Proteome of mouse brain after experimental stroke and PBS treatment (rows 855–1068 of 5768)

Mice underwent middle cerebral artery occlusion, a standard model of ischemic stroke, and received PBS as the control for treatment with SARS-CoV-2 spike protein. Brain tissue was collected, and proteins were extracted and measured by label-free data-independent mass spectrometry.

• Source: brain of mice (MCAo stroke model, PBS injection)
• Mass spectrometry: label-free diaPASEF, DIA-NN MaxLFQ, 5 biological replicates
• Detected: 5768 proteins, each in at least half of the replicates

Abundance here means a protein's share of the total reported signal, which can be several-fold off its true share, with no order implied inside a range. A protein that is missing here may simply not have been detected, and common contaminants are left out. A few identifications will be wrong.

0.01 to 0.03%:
• Aak1 AP2-associated protein kinase 1
• Aars1 Alanine--tRNA ligase, cytoplasmic
• Abhd4 (Lyso)-N-acylphosphatidylethanolamine lipase
• Acat2 Acetyl-CoA acetyltransferase, cytosolic
• Acot11 Acyl-coenzyme A thioesterase 11
• Actc1 Actin, alpha cardiac muscle 1
• Actn2 Alpha-actinin-2
• Actr3b Actin-related protein 3B
• Adam11 Disintegrin and metalloproteinase domain-containing protein 11
• Adap1 ArfGAP with dual PH domains 1
• Afg3l2 Mitochondrial inner membrane m-AAA protease component AFG3L2
• Agl Glycogen debranching enzyme
• Akr7a2 Aflatoxin B1 aldehyde reductase member 2
• Alcam CD166 antigen
• Aldh4a1 Delta-1-pyrroline-5-carboxylate dehydrogenase, mitochondrial
• Aldh6a1 Methylmalonate-semialdehyde/malonate-semialdehyde dehydrogenase [acylating], mitochondrial
• Aldh7a1 Alpha-aminoadipic semialdehyde dehydrogenase
• Ank3 Ankyrin-3
• Ankrd17 Ankyrin repeat domain-containing protein 17
• Ap1m1 AP-1 complex subunit mu-1
• Ap3d1 AP-3 complex subunit delta-1
• Arhgap1 Rho GTPase-activating protein 1
• Arpc5 Actin-related protein 2/3 complex subunit 5
• Asns Asparagine synthetase [glutamine-hydrolyzing]
• Atp5mf ATP synthase F(0) complex subunit f, mitochondrial
• Atp6v1f V-type proton ATPase subunit F
• Blmh Bleomycin hydrolase
• Blvrb Flavin reductase (NADPH)
• Bphl Serine hydrolase BPHL
• C2cd2l Phospholipid transfer protein C2CD2L
• Capn5 Calpain-5
• Cbs Cystathionine beta-synthase
• Cct7 T-complex protein 1 subunit eta
• Cd47 Leukocyte surface antigen CD47
• Cdh2 Cadherin-2
• Cdk5 Cyclin-dependent kinase 5
• Clip2 CAP-Gly domain-containing linker protein 2
• Clta Clathrin light chain A
• Cnksr2 Connector enhancer of kinase suppressor of ras 2
• Cntnap1 Contactin-associated protein 1
• Col4a1 Collagen alpha-1(IV) chain
• Coro2b Coronin-2B
• Cpne1 Copine-1
• Cryz Quinone oxidoreductase
• Csdc2 Cold shock domain-containing protein C2
• Ctnnb1 Catenin beta-1
• Ctnnd1 Catenin delta-1
• D430041D05Rik RIKEN cDNA D430041D05 gene
• Dctn2 Dynactin subunit 2
• Ddx1 ATP-dependent RNA helicase DDX1
• Ddx6 Probable ATP-dependent RNA helicase DDX6
• Diras2 GTP-binding protein Di-Ras2
• Dlgap3 Disks large-associated protein 3
• Dnpep Aspartyl aminopeptidase
• Dstn Destrin
• Dynll1/Dynll2 Dynein light chain 1, cytoplasmic
• Eif3a Eukaryotic translation initiation factor 3 subunit A
• Elavl1 ELAV-like protein 1
• Eloc Elongin-C
• Emc1 ER membrane protein complex subunit 1
• Eps15l1 Epidermal growth factor receptor substrate 15-like 1
• Esd S-formylglutathione hydrolase
• Etfb Electron transfer flavoprotein subunit beta
• Exoc4 Exocyst complex component 4
• Fbxl16 F-box/LRR-repeat protein 16
• Fbxo41 F-box only protein 41
• Fkbp3 Peptidyl-prolyl cis-trans isomerase FKBP3
• Fkbp4 Peptidyl-prolyl cis-trans isomerase FKBP4
• Flot2 Flotillin-2
• Fn3krp Ketosamine-3-kinase
• Gabrb3 Gamma-aminobutyric acid receptor subunit beta-3
• Gap43 Neuromodulin
• Gart Trifunctional purine biosynthetic protein adenosine-3
• Gdpgp1 GDP-D-glucose phosphorylase 1
• Gmfb Glia maturation factor beta
• Gna11 Guanine nucleotide-binding protein subunit alpha-11
• Gnas Guanine nucleotide-binding protein G(s) subunit alpha isoforms XLas
• Gng12 Guanine nucleotide-binding protein G(I)/G(S)/G(O) subunit gamma-12
• Grhpr Glyoxylate reductase/hydroxypyruvate reductase
• Gria3 Glutamate receptor 3
• Gsn Gelsolin
• Gsta4 Glutathione S-transferase A4
• Hcls1 Hematopoietic lineage cell-specific protein
• Hdac11 Histone deacetylase 11
• Hdhd2 Haloacid dehalogenase-like hydrolase domain-containing protein 2
• Hnrnpa1 Heterogeneous nuclear ribonucleoprotein A1
• Hnrnpm Heterogeneous nuclear ribonucleoprotein M
• Hsd17b10 3-hydroxyacyl-CoA dehydrogenase type-2
• Htt Huntingtin
• Hyou1 Hypoxia up-regulated protein 1
• Icam5 Intercellular adhesion molecule 5
• Igf2r Cation-independent mannose-6-phosphate receptor
• Igsf21 Immunoglobulin superfamily member 21
• Ipo5 Importin-5
• Iqsec2 IQ motif and SEC7 domain-containing protein 2
• Itpa Inosine triphosphate pyrophosphatase
• Itpka Inositol-trisphosphate 3-kinase A
• Kgd4 Alpha-ketoglutarate dehydrogenase component 4
• Kif5c Kinesin heavy chain isoform 5C
• Lcmt1 Leucine carboxyl methyltransferase 1
• Letm1 Mitochondrial proton/calcium exchanger protein
• Lgalsl Galectin-related protein
• Lgi1 Leucine-rich glioma-inactivated protein 1
• Lin7b Protein lin-7 homolog B
• Lin7c Protein lin-7 homolog C
• Lmnb2 Lamin-B2
• Lrp1 Prolow-density lipoprotein receptor-related protein 1
• Lrpprc Leucine-rich PPR motif-containing protein, mitochondrial
• Mapk3 Mitogen-activated protein kinase 3
• Mapre1 Microtubule-associated protein RP/EB family member 1
• Mgst3 Glutathione S-transferase 3, mitochondrial
• Mlec Malectin
• Mpp3 MAGUK p55 subfamily member 3
• Mras Ras-related protein M-Ras
• Mrps31 Small ribosomal subunit protein mS31
• Mtnd1 NADH-ubiquinone oxidoreductase chain 1
• Myo18a Unconventional myosin-XVIIIa
• Nagk N-acetyl-D-glucosamine kinase
• Ncl Nucleolin
• Ncln BOS complex subunit NCLN
• Ndrg2 Protein NDRG2
• Ndufaf4 NADH dehydrogenase [ubiquinone] 1 alpha subcomplex assembly factor 4
• Necap1 Adaptin ear-binding coat-associated protein 1
• Nfs1 Cysteine desulfurase
• Ngef Ephexin-1
• Nherf1 Na(+)/H(+) exchange regulatory cofactor NHE-RF1
• Nrxn1 Neurexin-1
• Oat Ornithine aminotransferase, mitochondrial
• Ogt UDP-N-acetylglucosamine--peptide N-acetylglucosaminyltransferase 110 kDa subunit
• Olfm1 Noelin
• Paip1 Polyadenylate-binding protein-interacting protein 1
• Pcbp2 Poly(rC)-binding protein 2
• Pccb Propionyl-CoA carboxylase beta chain, mitochondrial
• Pcp4 Calmodulin regulator protein PCP4
• Pdcd6ip Programmed cell death 6-interacting protein
• Pde1a Dual specificity calcium/calmodulin-dependent 3',5'-cyclic nucleotide phosphodiesterase 1A
• Phaf1 Phagosome assembly factor 1
• Phpt1 14 kDa phosphohistidine phosphatase
• Pin1 Peptidyl-prolyl cis-trans isomerase NIMA-interacting 1
• Pitpnm2 Membrane-associated phosphatidylinositol transfer protein 2
• Pmm1 Phosphomannomutase 1
• Por NADPH--cytochrome P450 reductase
• Ppid Peptidyl-prolyl cis-trans isomerase D
• Ppm1h Protein phosphatase 1H
• Ppp1cb Serine/threonine-protein phosphatase PP1-beta catalytic subunit
• Ppt1 Palmitoyl-protein thioesterase 1
• Psma1 Proteasome subunit alpha type-1
• Psma6 Proteasome subunit alpha type-6
• Psmb4 Proteasome subunit beta type-4
• Psmc1 26S proteasome regulatory subunit 4
• Psmc6 26S proteasome regulatory subunit 10B
• Psmd1 26S proteasome non-ATPase regulatory subunit 1
• Psmd3 26S proteasome non-ATPase regulatory subunit 3
• Psmd6 26S proteasome non-ATPase regulatory subunit 6
• Ptbp1 Polypyrimidine tract-binding protein 1
• Ptbp2 Polypyrimidine tract-binding protein 2
• Ptrh2 Peptidyl-tRNA hydrolase 2, mitochondrial
• Pycr3 Pyrroline-5-carboxylate reductase 3
• Pygm Glycogen phosphorylase, muscle form
• Rab21 Ras-related protein Rab-21
• Rap2a Ras-related protein Rap-2a
• Rbmxl1/Rbmx RNA binding motif protein, X-linked-like-1
• Rhob Rho-related GTP-binding protein RhoB
• Rhog Rho-related GTP-binding protein RhoG
• Rpl11 Large ribosomal subunit protein uL5
• Rpl17 Large ribosomal subunit protein uL22
• Rpl37a Large ribosomal subunit protein eL43
• Rpl38 Large ribosomal subunit protein eL38
• Rps3 Small ribosomal subunit protein uS3
• Rpsa Small ribosomal subunit protein uS2
• Rufy3 Protein RUFY3
• Ryr2 Ryanodine receptor 2
• S100a9 Protein S100-A9
• S100b Protein S100-B
• Sar1b Small COPII coat GTPase SAR1B
• Scai Protein SCAI
• Sccpdh Saccharopine dehydrogenase-like oxidoreductase
• Scn3a/Scn2a Sodium channel protein type 3 subunit alpha
• Scp2 Sterol carrier protein 2
• Skt Sickle tail protein
• Snd1 Staphylococcal nuclease domain-containing protein 1
• Snrnp70 U1 small nuclear ribonucleoprotein 70 kDa
• Snrpb Small nuclear ribonucleoprotein-associated protein B
• Snx27 Sorting nexin-27
• Snx4 Sorting nexin-4
• Sorbs2 Sorbin and SH3 domain-containing protein 2
• Srgap3 SLIT-ROBO Rho GTPase-activating protein 3
• Srr Serine racemase
• Srsf2 Serine/arginine-rich splicing factor 2
• Srsf7 Serine/arginine-rich splicing factor 7
• Stim1 Stromal interaction molecule 1
• Strap Serine-threonine kinase receptor-associated protein
• Stub1 E3 ubiquitin-protein ligase CHIP
• Synpo Synaptopodin
• Tagln3 Transgelin-3
• Taldo1 Transaldolase
• Tardbp TAR DNA-binding protein 43
• Tmed7 Transmembrane p24 trafficking protein 7
• Tmem11 Transmembrane protein 11, mitochondrial
• Tmx2 Thioredoxin-related transmembrane protein 2
• Tpm1 Tropomyosin alpha-1 chain
• Tsn Translin
• Ube2o (E3-independent) E2 ubiquitin-conjugating enzyme UBE2O
• Ubl4a Ubiquitin-like protein 4A
• Vamp3/Vamp2 Vesicle-associated membrane protein 3
• Vcan Versican core protein
• Vcl Vinculin
• Vim Vimentin
• Vps29 Vacuolar protein sorting-associated protein 29
• Vti1a Vesicle transport through interaction with t-SNAREs homolog 1A
• Wasf1 Actin-binding protein WASF1
• Wdr37 WD repeat-containing protein 37
• Wwc1 Protein KIBRA
• Yars1 Tyrosine--tRNA ligase, cytoplasmic